Cortactin (CTTN), Bos taurus [Q1RMR3]

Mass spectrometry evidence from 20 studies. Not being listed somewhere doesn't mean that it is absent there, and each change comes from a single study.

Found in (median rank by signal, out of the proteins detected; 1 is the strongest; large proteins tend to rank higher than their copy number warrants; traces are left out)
  testis; #160 of 4400 (1 study)
  MDBK cells; #170 of 3100 (1 study)
  MDBK cells (Bos taurus with Caprine alphaherpesvirus 1); #170 of 3100 (1 study)
  kidney; #420 of 5200 (1 study)
  rumen epithelium; #340 of 3000 (1 study)
  myoblasts; #540 of 4800 (1 study)
  endometrial epithelial cells; #400 of 1700 (1 study)
  granulosa cells; #720 of 4100 (1 study)
  8-12 cell embryo; #480 of 1600 (1 study)
  arcuate nucleus; #850 of 4300 (1 study)
  4-6 cell embryo; #590 of 1600 (1 study)
  oocytes; #390 of 700 (2 studies, 350 to 430)
  anterior pituitary; #990 of 3800 (1 study)
  embryo; #670 of 1700 (1 study)
  corpus luteum; #680 of 1700 (1 study)
  blastocyst; #790 of 2200 (2 studies, 610 to 960)
  cerebral cortex; #620 of 1200 (1 study)
  cumulus cells; #890 of 2100 (1 study)
  vitreous humor; #810 of 1200 (1 study)

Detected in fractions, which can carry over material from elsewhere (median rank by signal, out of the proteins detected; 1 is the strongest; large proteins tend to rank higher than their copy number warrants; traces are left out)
  lens cortex, insoluble fraction; #190 of 1200 (1 study)
  oviduct, decellularized extracellular matrix; #390 of 2500 (1 study)
  ovarian cortex, decellularized extracellular matrix; #350 of 1900 (1 study)
  endometrium, decellularized extracellular matrix; #430 of 1900 (1 study)
  ovarian medulla, decellularized extracellular matrix; #490 of 2200 (1 study)

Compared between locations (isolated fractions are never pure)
  outer cortex region 2 vs inner cortex — soluble fraction of lens cortex fiber cells from bovine lenses — 2.2× higher (n=4)